Protein composition of the Nile tilapia (Oreochromis niloticus) kidney (rows 1–376 of 1130)

Kidneys were taken from Nile tilapia, a euryhaline cichlid able to live in fresh and salt water, that had been acclimated to a range of salinities, and their proteins were profiled together. In teleosts the kidney filters the blood and also serves as a major blood-forming organ. In fresh water it excretes excess water as dilute urine, while in saltwater it conserves water and helps remove divalent ions.

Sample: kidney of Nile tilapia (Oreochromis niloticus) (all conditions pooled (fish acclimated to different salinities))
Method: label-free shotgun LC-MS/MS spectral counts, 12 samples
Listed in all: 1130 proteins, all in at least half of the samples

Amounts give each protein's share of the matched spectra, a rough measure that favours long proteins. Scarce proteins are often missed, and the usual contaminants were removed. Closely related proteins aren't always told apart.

LOC100704059 (GLOBIN domain-containing protein) [I3IZ27]: 2.7%; actb (Actin, cytoplasmic 1) [P68143]: 1.8%; LOC102080222 (GLOBIN domain-containing protein) [I3IZ43]: 1.3%; COL1A2 (Collagen, type I, alpha 2) [I3JXH5]: 1.1%, found in 11 of 12; LOC100695275 (Dehydrogenase/reductase SDR family member 11) [I3K635]: 1%; krt8 (Keratin 8) [I3JRI8]: 1%; LOC100712286 (Catalase) [I3K4Z4]: 0.94%; LOC100694234 (Uncharacterized protein) [I3J169]: 0.94%; LOC100705231 (ATP synthase subunit beta) [I3JQC4]: 0.88%; ACO2 (Aconitate hydratase, mitochondrial) [I3KUI7]: 0.85%.
acox1 (Acyl-coenzyme A oxidase) [I3KPF2]: 0.85%; hpxa (Hemopexin) [I3KK90]: 0.83%; cdh17 (Cadherin 17, LI cadherin (liver-intestine)) [I3JFJ2]: 0.82%; COL1A1 (Collagen, type I, alpha 1b) [I3JMB4]: 0.81%; LOC100691660 (15-hydroxyprostaglandin dehydrogenase [NAD(+)]) [I3KL39]: 0.81%; LOC100692632 (IF rod domain-containing protein) [I3JRH6]: 0.77%; A0A0E3JRK1 (Serotransferrin): 0.74%; ACAA2 (Acetyl-CoA acyltransferase 2) [I3KAE7]: 0.7%; R9WPP1 (Sodium/potassium-transporting ATPase subunit alpha): 0.68%; LOC100709974 (ATP synthase subunit alpha) [I3KDJ7]: 0.65%.
pck2 (Uncharacterized protein) [I3JMZ5]: 0.64%; LOC100712415 (Tubulin beta chain) [I3KWI4]: 0.61%; LOC100694503 (Fructose-bisphosphate aldolase) [I3JB82]: 0.61%; LOC100707770 (Serine--pyruvate aminotransferase) [I3JU54]: 0.59%; LOC100707972 (ELFV_dehydrog domain-containing protein) [I3KFV1]: 0.59%; mdh2 (Malate dehydrogenase) [I3KY60]: 0.58%; EF-1a (Elongation factor 1-alpha) [Q8UW60]: 0.58%; ehhadh (Uncharacterized protein) [I3JR67]: 0.54%; aldh2 (Aldedh domain-containing protein) [I3JMK8]: 0.54%; gapdh (Glyceraldehyde-3-phosphate dehydrogenase) [I3K556]: 0.53%.
MYH9 (Myosin, heavy chain 9b, non-muscle) [I3JMZ2]: 0.52%; ahcy (AdoHcyase_NAD domain-containing protein) [I3J9M7]: 0.52%; HSPA8 (Heat shock protein 8) [I3JAU8]: 0.51%; LOC100704224 (Dimethylaniline monooxygenase) [I3J3K3]: 0.49%; LOC100699155 (Peptidyl-prolyl cis-trans isomerase) [I3IW09]: 0.46%; LOC109194203 (Aldo_ket_red domain-containing protein) [I3JTQ0]: 0.44%, found in 11 of 12; PC (Pyruvate carboxylase) [I3K759]: 0.44%; ephx2 (Epoxide hydrolase 2, cytoplasmic) [I3J6T6]: 0.44%; TMLHE (Trimethyllysine hydroxylase, epsilon) [I3J090]: 0.43%; LOC106097072 (Amidase domain-containing protein) [I3J184]: 0.42%.
apoa1 (Putative apolipoprotein A1) [I7J7R5]: 0.41%; fabp1 (FABP domain-containing protein) [I3KDH3]: 0.41%; hspd1 (60 kDa heat shock protein, mitochondrial) [I3K867]: 0.39%; LOC100699677 (Beta-enolase) [I3JKR2]: 0.39%; flna (Filamin A) [I3KN85]: 0.39%; uroc1 (Uncharacterized protein) [I3KS62]: 0.39%; LOC100694365 (Sodium/potassium-transporting ATPase subunit beta) [I3J761]: 0.38%; aox1 (Uncharacterized protein) [I3K2Q0]: 0.38%, found in 10 of 12; LOC100709625 (S-adenosylmethionine synthase) [I3KQ19]: 0.38%; got2 (Aspartate aminotransferase) [I3JEB1]: 0.37%.
HADHA (Hydroxyacyl-CoA dehydrogenase trifunctional multienzyme complex subunit alpha b) [I3IXE6]: 0.37%; LOC100711262 (Malate dehydrogenase) [I3KGB1]: 0.36%; HBE1 (Hemoglobin subunit epsilon 1) [I3IYZ1]: 0.36%; LOC100698438 (4-hydroxyphenylpyruvate dioxygenase) [I3K4K0]: 0.35%; LOC100699397 (Glutathione S-transferase rho) [I3JAR5]: 0.35%; LOC100695806 (Dehydrogenase/reductase SDR family member 11) [I3K636]: 0.34%; LOC100706681 (Actin, alpha cardiac) [I3ITZ0]: 0.33%; LOC100707874 (Isocitrate dehydrogenase) [I3KDA6]: 0.33%; LOC109194353 (Cystatin domain-containing protein) [I3JLH7]: 0.33%; NIT2 (Nitrilase family, member 2) [I3JK52]: 0.32%.
pebp1 (Phosphatidylethanolamine binding protein 1) [I3JWN9]: 0.32%; I3K9D2 (Fibrinogen alpha chain): 0.32%; SELENBP1 (Selenium binding protein 1) [I3IZ52]: 0.32%; tubA (Tubulin alpha chain) [H6QXT9]: 0.32%; FTCD (Formimidoyltransferase cyclodeaminase) [I3JSE9]: 0.31%; cth (Cystathionine gamma-lyase) [I3J383]: 0.31%; LOC100703953 (Thioredoxin domain-containing protein) [I3J3J3]: 0.31%; LOC100693079 (Uncharacterized protein) [I3KCX5]: 0.31%; SLC25A5 (Solute carrier family 25 (mitochondrial carrier) [I3J3U8]: 0.31%; abat (4-aminobutyrate aminotransferase, mitochondrial) [I3K3X9]: 0.31%.
I3J2E7 (Nudix (nucleoside diphosphate linked moiety X)-type motif 19): 0.3%; LOC100694281 (L-lactate dehydrogenase) [I3IZU4]: 0.3%; I3JKI0 (Histone H2B): 0.3%; I3K8S3 (Histone H2B): 0.29%; ALDH4A1 (Multifunctional fusion protein) [I3IUT4]: 0.28%; I3JI54 (Acetyl-CoA acyltransferase 1): 0.28%; ALDH6A1 (Aldedh domain-containing protein) [I3KWB2]: 0.28%; aldh7a1 (Aldedh domain-containing protein) [I3KYC1]: 0.28%; LOC109196923 (Amidase domain-containing protein) [I3J186]: 0.27%; LOC100708655 (Fetuin B) [I3JY77]: 0.27%.
TK (TRANSKETOLASE_1 domain-containing protein) [I3K391]: 0.27%; HSP90AB1 (Heat shock protein 90, alpha (cytosolic), class B member 1) [I3JF31]: 0.26%; LOC100711225 (Uricase) [I3JKE7]: 0.26%, found in 10 of 12; LOC102077099 (Amine oxidase) [I3KHA1]: 0.26%; LOC100696180 (Fibronectin) [I3J5Q8]: 0.26%, found in 11 of 12; PDIA3 (Protein disulfide-isomerase) [I3KEV3]: 0.26%; LOC100704523 (10-formyltetrahydrofolate dehydrogenase) [I3J595]: 0.25%; LOC100708443 (Rab GDP dissociation inhibitor) [I3K1Q8]: 0.25%; BCAT2 (Branched-chain-amino-acid aminotransferase) [I3JTP3]: 0.25%; acat1 (Uncharacterized protein) [I3KFX4]: 0.25%.
YWHAB (Tyrosine 3-monooxygenase/tryptophan 5-monooxygenase activation protein, beta polypeptide a) [I3IV16]: 0.25%; sod1 (Superoxide dismutase) [I3JAL8]: 0.25%; ALDH9A1 (Aldehyde dehydrogenase 9 family, member A1a, tandem duplicate 1) [I3KSV3]: 0.25%; gpt (Aminotran_1_2 domain-containing protein) [I3KAH6]: 0.24%; FGG (Fibrinogen gamma chain) [I3JVB3]: 0.23%; IVD (Isovaleryl-CoA dehydrogenase) [I3KW23]: 0.23%; HSPA5 (Heat shock protein 5) [I3J3V2]: 0.22%; CNDP2 (Cytosolic nonspecific dipeptidase) [Q3LFW5]: 0.22%; aifm1 (Apoptosis-inducing factor 1, mitochondrial) [I3K500]: 0.22%; LOC100706723 (SERPIN domain-containing protein) [I3IY14]: 0.22%.
acy1 (M20_dimer domain-containing protein) [I3KAN0]: 0.22%; ACTN4 (Uncharacterized protein) [I3IYH3]: 0.22%; tpi (Triosephosphate isomerase) [I3K5C3]: 0.22%; fgb (Fibrinogen C-terminal domain-containing protein) [I3K9D6]: 0.21%; LOC100705870 (FBPase domain-containing protein) [I3JYR4]: 0.21%; ugdh (UDP-glucose 6-dehydrogenase) [I3JR18]: 0.21%; pepd (AMP_N domain-containing protein) [I3J430]: 0.21%; p4hb (Protein disulfide-isomerase) [I3J5M6]: 0.21%; ECHS1 (Enoyl CoA hydratase, short chain, 1, mitochondrial) [I3JT62]: 0.21%; LOC100692424 (FERM domain-containing protein) [I3IVA3]: 0.21%.
etfa (ETF domain-containing protein) [I3KDK5]: 0.2%; LOC100698043 (Lipocln_cytosolic_FA-bd_dom domain-containing protein) [I3J1Z5]: 0.2%; EHD1 (EH domain-containing protein 1) [I3JCP4]: 0.2%; marc1 (MOSC domain-containing protein) [I3IVA6]: 0.2%; PBLD (Uncharacterized protein) [I3KK43]: 0.2%; LOC100704344 (Fructose-bisphosphate aldolase) [I3JB48]: 0.2%; pdhb (Pyruvate dehydrogenase E1 component subunit beta) [I3IV89]: 0.2%; dnpep (Uncharacterized protein) [I3K2J2]: 0.2%; dld (Dihydrolipoyl dehydrogenase) [I3JXE5]: 0.2%; oxct1 (Succinyl-CoA:3-ketoacid-coenzyme A transferase) [I3KDA1]: 0.2%.
vcp (Uncharacterized protein) [I3K7U2]: 0.2%; pyroxd2 (Amino_oxidase domain-containing protein) [I3KPR0]: 0.2%; cs (Citrate synthase) [I3KIU6]: 0.2%; LOC100702471 (Tr-type G domain-containing protein) [I3JB49]: 0.2%; LOC100695823 (S-(hydroxymethyl)glutathione dehydrogenase) [I3IXM8]: 0.2%; LOC100693776 (Uncharacterized protein) [I3IZF9]: 0.2%; LOC100697815 (IF rod domain-containing protein) [I3KRD4]: 0.19%; LOC100691671 (3-hydroxyisobutyrate dehydrogenase) [I3J4B3]: 0.19%; apo14kda (Apolipoprotein A-II) [I3KGU9]: 0.19%; psmg2 (Uncharacterized protein) [I3J3E9]: 0.19%.
LOC106097657 (BAAT_C domain-containing protein) [I3KYU3]: 0.19%; pdzk1 (PDZ domain containing 1) [I3KAC4]: 0.19%; FLNB (Filamin B) [I3J9E4]: 0.19%; hsd17b10 (Uncharacterized protein) [I3KID3]: 0.19%; I3JCE3 (PDZ domain-containing protein): 0.19%; LOC100702802 (Alcohol dehydrogenase 8b) [I3KTT7]: 0.19%; npepl1 (CYTOSOL_AP domain-containing protein) [I3KSW4]: 0.18%; I3J9X3 (Cadherin domain-containing protein): 0.18%; LOC100698621 (NADH-ubiquinone oxidoreductase 75 kDa subunit, mitochondrial) [I3KDG7]: 0.18%; aco1 (Uncharacterized protein) [I3KV66]: 0.18%.
xdh (Uncharacterized protein) [I3JR46]: 0.18%; COL6A1 (Collagen, type VI, alpha 1) [I3KEZ4]: 0.18%; DAO (D-amino-acid oxidase, tandem duplicate 2) [I3K6Y8]: 0.18%; suclg1 (Succinate--CoA ligase) [I3KB33]: 0.18%; pter (Uncharacterized protein) [I3JSA4]: 0.18%; LOC100707255 (Carn_acyltransf domain-containing protein) [I3K432]: 0.17%; LOC100709107 (Alpha-carbonic anhydrase domain-containing protein) [I3JGP7]: 0.17%; GOT1 (Aspartate aminotransferase) [I3IUQ2]: 0.17%; HADHB (Hydroxyacyl-CoA dehydrogenase trifunctional multienzyme complex subunit beta) [I3JDU8]: 0.17%; hadh (Hydroxyacyl-CoA dehydrogenase) [I3KLS8]: 0.17%.
SARDH (Sarcosine dehydrogenase) [I3J7S3]: 0.17%; hspa9 (Stress-70 protein, mitochondrial) [I3J8F4]: 0.17%; LOC100708656 (Uncharacterized protein) [I3K442]: 0.17%, found in 10 of 12; Q7ZZQ7 (Nucleoside diphosphate kinase): 0.17%; HSDL2 (Hydroxysteroid dehydrogenase like 2) [I3K3U0]: 0.17%; LOC100695448 (3'-phosphoadenosine 5'-phosphosulfate synthase 2a) [I3IV41]: 0.16%, found in 11 of 12; PGRMC1 (Progesterone receptor membrane component 1) [I3KL65]: 0.16%; ASPA (Aspartoacylase) [I3IZV4]: 0.16%; pnp6 (Purine nucleoside phosphorylase) [I3JYS4]: 0.16%; VAT1 (Vesicle amine transport 1) [I3IX29]: 0.16%.
LOC100709338 (Pyruvate dehydrogenase E1 component subunit alpha) [I3JC71]: 0.16%; calm2 (Calmodulin 2a (phosphorylase kinase, delta)) [I3KTV9]: 0.15%; ALDH5A1 (Aldehyde dehydrogenase 5 family, member A1 (succinate-semialdehyde dehydrogenase)) [I3IZE7]: 0.15%; sdha (Succinate dehydrogenase [ubiquinone] flavoprotein subunit, mitochondrial) [I3JJX8]: 0.15%; pfn2 (Profilin) [I3J2Y8]: 0.15%; I3J857 (Uncharacterized protein): 0.15%; upb1 (CN hydrolase domain-containing protein) [I3KG13]: 0.15%; LOC100702211 (Thioredoxin domain-containing protein) [I3KRS2]: 0.15%; LOC100698877 (Uncharacterized protein) [I3JI23]: 0.15%; hagh (Lactamase_B domain-containing protein) [I3KKQ9]: 0.15%.
esd (S-formylglutathione hydrolase) [I3KGY7]: 0.15%; NIT1 (Nitrilase 1) [I3K5H5]: 0.15%; LOC100705312 (Mitochondrial-processing peptidase subunit beta) [I3KWX8]: 0.15%; ACLY (ATP-citrate synthase) [I3IXL2]: 0.15%; pgk1 (Phosphoglycerate kinase) [I3KL67]: 0.15%; hdac6 (UBP-type domain-containing protein) [I3IWS1]: 0.14%; cryz (PKS_ER domain-containing protein) [I3KIK2]: 0.14%; LOC100704618 (Calreticulin) [I3KQK2]: 0.14%; lum (LRRNT domain-containing protein) [I3JZW6]: 0.14%; abhd14b (AB hydrolase-1 domain-containing protein) [I3J848]: 0.14%.
LOC100703974 (Cathepsin L1-like protein) [I3K9T5]: 0.14%; LOC109194179 (Alpha-2-macroglobulin-like protein 1) [I3K3J8]: 0.14%; CPT2 (Carnitine palmitoyltransferase 2) [I3KSU8]: 0.14%; ak4 (GTP:AMP phosphotransferase AK3, mitochondrial) [I3JQB8]: 0.14%; CHDH (Choline dehydrogenase) [I3J0B7]: 0.14%; hsp90b1 (HATPase_c domain-containing protein) [I3JPC8]: 0.14%; atp5po (Uncharacterized protein) [I3K590]: 0.14%; LOC100700514 (Collagen alpha-2(VI) chain) [I3KF00]: 0.14%; CLIC5 (Chloride intracellular channel protein) [I3IXG5]: 0.14%; LOC100699742 (DJ-1_PfpI domain-containing protein) [I3KN31]: 0.14%.
etfdh (4Fe-4S ferredoxin-type domain-containing protein) [I3IY84]: 0.14%; rps27a (Ribosomal protein S27a) [I3KGK5]: 0.13%; lg10h11orf54 (DUF1907 domain-containing protein) [I3IZV8]: 0.13%; LOC100709124 (Ubiquinol-cytochrome c reductase core protein 2b) [I3KV41]: 0.13%; LOC100699555 (Methyltransf_11 domain-containing protein) [I3J9S9]: 0.13%; GSTK1 (Glutathione S-transferase kappa) [I3K4Z5]: 0.13%; grhpr (Glyoxylate reductase/hydroxypyruvate reductase) [I3JQS5]: 0.13%; COL6A3 (Collagen, type VI, alpha 3) [I3JLW9]: 0.13%; BIN2 (Bridging integrator 2a) [I3KIT2]: 0.13%; LOC100697227 (EH-domain containing 3) [I3IW84]: 0.13%.
ALDH8A1 (Aldehyde dehydrogenase 8 family, member A1) [I3IVE4]: 0.13%; LOC100711808 (Talin 1) [I3K0F0]: 0.13%; LOC100712094 (Lipocln_cytosolic_FA-bd_dom domain-containing protein) [I3KAM8]: 0.13%; gapdhs (Glyceraldehyde-3-phosphate dehydrogenase) [G3LHF4]: 0.13%; dlat (Acetyltransferase component of pyruvate dehydrogenase complex) [I3JBJ2]: 0.13%; I3JVA0 (Uncharacterized protein): 0.12%; bdh2 (Uncharacterized protein) [I3KB31]: 0.12%; GPI (Glucose-6-phosphate isomerase) [I3KPD3]: 0.12%; rgn (SGL domain-containing protein) [I3JRF9]: 0.12%; LOC102075633 (Glutathione S-transferase rho) [I3KMQ8]: 0.12%.
xpnpep1 (Uncharacterized protein) [I3KHE1]: 0.12%; as3mt (Methyltranfer_dom domain-containing protein) [I3KRF9]: 0.12%; hgd (Uncharacterized protein) [I3KAF1]: 0.12%; GDA (Guanine deaminase) [I3K121]: 0.12%; WDR1 (WD_REPEATS_REGION domain-containing protein) [I3KX23]: 0.12%; P62796 (Histone H4): 0.12%; myh11 (Myosin, heavy chain 11a, smooth muscle) [I3KRL1]: 0.12%; efcab7 (Uncharacterized protein) [I3JQE5]: 0.12%; ETFB (Electron transfer flavoprotein subunit beta) [I3KHL4]: 0.12%; GLYCTK (Glycerate kinase) [I3J7Z1]: 0.12%.
ACAD11 (Acyl-CoA dehydrogenase family, member 11) [I3JF01]: 0.12%; LOC100699342 (ADF-H domain-containing protein) [I3JZP4]: 0.12%; LOC100690837 (Thioredoxin) [I3K526]: 0.12%; LOC100698794 (Transgelin) [I3J9I3]: 0.12%; HINT1 (HIT domain-containing protein) [I3IWZ9]: 0.12%; GNMT (Glycine N-methyltransferase) [I3JNF6]: 0.12%; rps3 (KH type-2 domain-containing protein) [I3IYA3]: 0.12%; FH (Fumarate hydratase) [I3KYC9]: 0.12%; fabp4a (Fatty acid binding protein 11a) [I3J359]: 0.11%; I3JHP8 (A2M_N_2 domain-containing protein): 0.11%.
ctsd (Peptidase A1 domain-containing protein) [I3KEQ5]: 0.11%; allc (Uncharacterized protein) [I3KRF6]: 0.11%; gamt (Guanidinoacetate N-methyltransferase) [I3K4C3]: 0.11%; prdx3 (Thioredoxin domain-containing protein) [I3JVX4]: 0.11%; SHMT2 (Serine hydroxymethyltransferase) [I3JC48]: 0.11%; LOC100707344 (40S ribosomal protein SA) [I3JN34]: 0.11%; LOC100711636 (Epoxide hydrolase) [I3JUQ8]: 0.11%; LOC100706096 (Aldedh domain-containing protein) [I3IWX8]: 0.11%; MDH1 (Malate dehydrogenase) [I3IYA4]: 0.11%; pcca (Propionyl-CoA carboxylase alpha chain, mitochondrial) [I3K5Z7]: 0.11%.
LOC100698193 (Alpha-carbonic anhydrase domain-containing protein) [I3JGP6]: 0.11%; LOC100690986 (Amino_oxidase domain-containing protein) [I3JT58]: 0.11%; cltca (Clathrin heavy chain) [I3KLU9]: 0.11%, found in 10 of 12; A0A2Z4HIA7 (C3): 0.11%; HSPE1 (Heat shock 10 protein 1) [I3K875]: 0.11%; TUBA1B (Tubulin alpha chain) [I3KII6]: 0.11%; ncl (Uncharacterized protein) [I3K3Q2]: 0.11%; atp5f1d (ATP-synt_DE_N domain-containing protein) [I3J2E9]: 0.11%; PKLR (Pyruvate kinase) [I3JH18]: 0.1%; MYO1C (Myosin Ic, paralog b) [I3JXQ0]: 0.1%.
LOC100700156 (Eukaryotic translation initiation factor 5A) [I3KMC9]: 0.1%; dars (AA_TRNA_LIGASE_II domain-containing protein) [I3J9K3]: 0.1%; rpl23 (Uncharacterized protein) [I3JGC7]: 0.1%; OGDH (Oxoglutarate (alpha-ketoglutarate) dehydrogenase b (lipoamide)) [I3IVV7]: 0.1%, found in 11 of 12; hsd17b4 (Peroxisomal multifunctional enzyme type 2) [I3KAV2]: 0.1%; qdpr (Epimerase domain-containing protein) [I3IYE7]: 0.1%, found in 6 of 12; aars (AA_TRNA_LIGASE_II_ALA domain-containing protein) [I3JYY5]: 0.1%; cpne1 (C2 domain-containing protein) [I3IVP5]: 0.1%; LOC100699736 (Sulfotransferase) [I3JJV3]: 0.1%, found in 9 of 12; rpl4 (Ribos_L4_asso_C domain-containing protein) [I3KE81]: 0.1%.
TAGLN (Transgelin) [I3KIQ6]: 0.1%; EPRS1 (Glutamyl-prolyl-tRNA synthetase) [I3J4N4]: 0.1%; ASS1 (Argininosuccinate synthase 1) [I3J3Y9]: 0.1%; CYB5A (Cytochrome b5 type A (microsomal)) [I3K6U1]: 0.1%; DPYD (Dihydropyrimidine dehydrogenase) [I3KIG3]: 0.1%; prdx5 (Peroxiredoxin) [I3J024]: 0.099%; LOC100702424 (3-hydroxybutyrate dehydrogenase, type 1) [I3JEU0]: 0.099%; PTGR1 (PKS_ER domain-containing protein) [I3K533]: 0.099%; MYH10 (Uncharacterized protein) [I3JNJ7]: 0.098%; CYP19A1 (Uncharacterized protein) [I3JNK7]: 0.098%, found in 10 of 12.
HEXB (Beta-hexosaminidase) [I3JYX4]: 0.098%; ppib (Peptidyl-prolyl cis-trans isomerase) [I3K4T4]: 0.098%; vdac2 (Uncharacterized protein) [I3KQD7]: 0.097%; LOC100695608 (Ubiquinol-cytochrome c reductase core protein 2a) [I3KKG3]: 0.097%; ADHFE1 (Alcohol dehydrogenase, iron containing, 1) [I3IVJ4]: 0.097%; uba1 (UBA_e1_C domain-containing protein) [I3K374]: 0.097%; I3KGT2 (Peptidyl-prolyl cis-trans isomerase): 0.097%; LOC100702179 (Phos_pyr_kin domain-containing protein) [I3J9H2]: 0.097%; cfl1 (ADF-H domain-containing protein) [I3JDA8]: 0.096%; LOC100708807 (EF-hand domain-containing protein) [I3K289]: 0.096%.
LOC100692083 (Peptidase S1 domain-containing protein) [I3K353]: 0.096%; LOC100710648 (Lysozyme) [I3K459]: 0.095%; LOC100706113 (NAD(P) transhydrogenase, mitochondrial) [I3J6X7]: 0.095%; CAP1 (Adenylyl cyclase-associated protein) [I3K7S3]: 0.094%; CKB (Uncharacterized protein) [I3K3E7]: 0.094%; pccb (Propionyl-CoA carboxylase beta chain, mitochondrial) [I3IWM4]: 0.093%; NHERF1 (Na(+)/H(+) exchange regulatory cofactor NHE-RF) [I3KTW2]: 0.093%; SUCLG2 (Succinate--CoA ligase) [I3KX00]: 0.092%; KYAT3 (Kynurenine aminotransferase 3) [I3KSZ6]: 0.092%; LOC100695998 (Serine--pyruvate aminotransferase) [I3KT22]: 0.092%.
LOC100707142 (Cytochrome c oxidase subunit 5A, mitochondrial) [I3J4B0]: 0.091%; LOC100691651 (Complement component c3a, duplicate 5) [I3KHV5]: 0.091%; LOC100698874 (Lactamase_B domain-containing protein) [I3JKN3]: 0.09%; BTD (CN hydrolase domain-containing protein) [I3JXQ3]: 0.089%; VCL (Vinculin b) [I3KH07]: 0.089%; LOC100702684 (Hephaestin) [I3JNN4]: 0.089%; PIPOX (Pipecolic acid oxidase) [I3KBY1]: 0.089%, found in 10 of 12; lrp2 (EGF-like domain-containing protein) [I3JQD0]: 0.088%, found in 11 of 12; LOC100702985 (glutathione transferase) [I3J2K9]: 0.087%; SLC25A10 (Solute carrier family 25 (mitochondrial carrier) [I3KHY9]: 0.087%.
LOC100701752 (Alanine--glyoxylate aminotransferase 2, mitochondrial) [I3JLI5]: 0.087%; bckdha (2-oxoisovalerate dehydrogenase subunit alpha) [I3J891]: 0.087%; lmnb2 (Lamin B2) [I3JLL0]: 0.085%; PHB1 (Prohibitin) [I3IX27]: 0.085%; lamc1 (Laminin, gamma 1) [I3IUU3]: 0.085%, found in 11 of 12; SOD2 (Superoxide dismutase) [I3K6D5]: 0.085%; pdcd6ip (BRO1 domain-containing protein) [I3J204]: 0.084%; sptan1 (Spectrin alpha chain, non-erythrocytic 1) [I3JZ90]: 0.084%; LOC112847206 (H15 domain-containing protein) [I3K3H9]: 0.084%; LOC100698696 (Long-chain specific acyl-CoA dehydrogenase, mitochondrial) [I3K6X0]: 0.084%.
ndufv2 (Uncharacterized protein) [I3KQ68]: 0.083%; sfxn1 (Sidoreflexin) [I3K583]: 0.083%; bhmt (Betaine-homocysteine methyltransferase) [I3JKB3]: 0.083%; LOC100702432 (Hemopexin) [I3K1M3]: 0.082%, found in 11 of 12; oat (Ornithine aminotransferase) [I3KGD7]: 0.081%; TKFC (Triokinase/FMN cyclase) [I3IV90]: 0.08%; AK3 (GTP:AMP phosphotransferase AK3, mitochondrial) [I3J7P4]: 0.08%; LOC102083064 (Neurofilament heavy polypeptide) [I3KXS4]: 0.08%; LOC100693141 (ATP synthase subunit beta) [I3K1D1]: 0.08%; I3K641 (Uncharacterized protein): 0.079%.
LOC100690619 (Uncharacterized protein) [I3KND6]: 0.078%; LOC100691897 (Tubulin beta chain) [I3KTW7]: 0.078%; dlst (Dihydrolipoamide S-succinyltransferase) [I3KWE4]: 0.077%; LOC100698339 (Non-selective voltage-gated ion channel VDAC3) [I3KAC0]: 0.077%; echdc2 (Enoyl CoA hydratase domain containing 2) [I3J3F7]: 0.076%; mccc1 (Methylcrotonoyl-CoA carboxylase subunit alpha, mitochondrial) [I3JNV9]: 0.075%; nat1 (Uncharacterized protein) [I3KXR2]: 0.075%; sh3bgrl (SH3 domain-binding glutamic acid-rich-like protein) [I3KMA8]: 0.075%; tbtbp (Putative TBT binding protein) [I3J7X9]: 0.075%; A0A161IDT4 (Myosin light chain 9): 0.074%, found in 11 of 12.
LOC109201907 (GLOBIN domain-containing protein) [I3IZ56]: 0.074%; LDHD (Lactate dehydrogenase D) [I3JXN6]: 0.073%; DHTKD1 (Dehydrogenase E1 and transketolase domain containing 1) [I3JPP3]: 0.073%; iars (Isoleucine--tRNA ligase, cytoplasmic) [I3KAB8]: 0.073%; uchl1 (Ubiquitin carboxyl-terminal hydrolase) [I3JUX0]: 0.073%, found in 8 of 12; SHMT1 (Serine hydroxymethyltransferase) [I3JP77]: 0.073%; ACAD9 (Acyl-CoA dehydrogenase family, member 9) [I3J5F8]: 0.072%; CRYL1 (Crystallin, lambda 1) [I3KF96]: 0.072%; iqgap2 (IQ motif containing GTPase activating protein 2) [I3KGQ1]: 0.072%; pkm (Pyruvate kinase) [I3J3H5]: 0.071%.
GCAT (Glycine C-acetyltransferase) [I3JNC3]: 0.071%; LOC102080123 (Alpha-2-macroglobulin) [I3JHP0]: 0.071%; lgmn (Legumain) [I3KU82]: 0.071%; PHYH (Phytanoyl-CoA 2-hydroxylase) [I3K171]: 0.071%; gsn (Uncharacterized protein) [I3K5I7]: 0.071%; LOC100706482 (Arginase) [I3KSD9]: 0.071%, found in 11 of 12; LMNA (Lamin A) [I3J1U4]: 0.07%; BCKDK (Protein-serine/threonine kinase) [I3JSQ1]: 0.07%, found in 11 of 12; TRF (Serotransferrin) [A2SUL9]: 0.069%; dbt (Dihydrolipoamide acetyltransferase component of pyruvate dehydrogenase complex) [I3JA75]: 0.069%.
A0A126CRL5 (IgM heavy chain secreted form): 0.069%; rps2 (S5 DRBM domain-containing protein) [I3J219]: 0.068%; canx (Calnexin) [I3J9A5]: 0.068%; anxa1 (Annexin) [I3JXB6]: 0.068%; LOC100693149 (Phenazine biosynthesis like protein domain containing) [I3KWJ9]: 0.068%; LOC100711328 (Sterol carrier protein 2) [I3KQN5]: 0.067%; txndc5 (Thioredoxin domain-containing protein 5) [I3KB19]: 0.067%; FAHD2A (FAA_hydrolase domain-containing protein) [I3KAK8]: 0.066%; LOC100691806 (Uncharacterized protein) [I3J4E9]: 0.066%; park7 (DJ-1_PfpI domain-containing protein) [I3KA29]: 0.066%.
LOC100691908 (Methyltransf_25 domain-containing protein) [I3K354]: 0.066%, found in 11 of 12; LOC100692795 (Zgc:154075) [I3J124]: 0.065%; acadm (Medium-chain specific acyl-CoA dehydrogenase, mitochondrial) [I3KPR8]: 0.065%; A0A168DYV8 (Transferrin): 0.065%; capzb (F-actin-capping protein subunit beta) [I3KRT8]: 0.065%, found in 11 of 12; hnrnpa1b (Heterogeneous nuclear ribonucleoprotein A1b) [I3K2T0]: 0.065%; atp5pb (ATP synthase subunit b) [I3J2J5]: 0.065%; blvrb (NAD(P)-bd_dom domain-containing protein) [I3JLD6]: 0.065%; I3KS30 (Glutathione peroxidase): 0.065%; LOC100704829 (14_3_3 domain-containing protein) [I3JXR9]: 0.065%.
I3KAK6: 0.065%; GLOD4 (Glyoxalase domain containing 4) [I3K5Z9]: 0.064%; LOC100703003 (Tubulin beta chain) [I3KHY4]: 0.064%; nid1 (Nidogen 1) [I3JV27]: 0.064%; LOC100534433 (Aldo_ket_red domain-containing protein) [I3K7V7]: 0.064%, found in 11 of 12; LOC100691663 (14_3_3 domain-containing protein) [I3JIH8]: 0.063%.

Haemoglobin-like globins lead the list, and hemopexin and serotransferrin rank high. This reflects blood in a well-perfused organ that in fish is also haematopoietic. Tubular function shows in both subunits of the sodium/potassium ATPase and in cadherin 17. Mitochondrial and peroxisomal metabolism is also prominent, including ATP synthase, aconitase, catalase, acyl-CoA oxidase and serine–pyruvate aminotransferase.